## Library-matched metabolites in a methanol extract of the red seaweed Gracilaria from Kona, Hawaii

Thalli of Gracilaria, a genus of red algae that is farmed as a source of agar, were collected off Kona, Hawaii. They were extracted in 50% methanol in water and analysed by untargeted LC-MS/MS. Compounds were named by matching fragment spectra to spectral libraries.

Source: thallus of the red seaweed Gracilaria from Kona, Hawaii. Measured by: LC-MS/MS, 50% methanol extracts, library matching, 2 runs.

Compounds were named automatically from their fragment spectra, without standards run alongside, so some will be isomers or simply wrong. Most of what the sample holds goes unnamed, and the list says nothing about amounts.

Adenine: seen in 2 of 2 runs; Glycerophosphocholine: seen in 2 of 2 runs; Loliolide: seen in 2 of 2 runs; N6-Succinyladenosine: seen in 2 of 2 runs; Riboflavin: seen in 2 of 2 runs; Tyramine: seen in 2 of 2 runs; Guanine: seen in 1 of 2 runs; Phenylalanine: seen in 1 of 2 runs; Pteroic acid: seen in 1 of 2 runs; Tyrosine: seen in 1 of 2 runs.

Besides purines and aromatic amino acids, the named compounds include tyramine, the decarboxylation product of tyrosine, and glycerophosphocholine, a breakdown product of phosphatidylcholine. Pteroic acid is a building block and degradation product of folates. Loliolide derives from carotenoid breakdown.